## RNA binding motif protein 33 (RBM33) in Chlorocebus sabaeus

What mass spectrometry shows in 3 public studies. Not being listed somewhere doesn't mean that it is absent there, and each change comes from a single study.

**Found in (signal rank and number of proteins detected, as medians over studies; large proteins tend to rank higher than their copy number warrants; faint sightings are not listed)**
- Vero E6 cells [#3100 of 6100 (1 study)]
- Vero E6 cells (Chlorocebus sabaeus with Severe acute respiratory syndrome coronavirus 2) [#2900 of 5300 (2 studies, 2900 to 3000)]
- COS-7 cells [#4800 of 7900 (1 study)]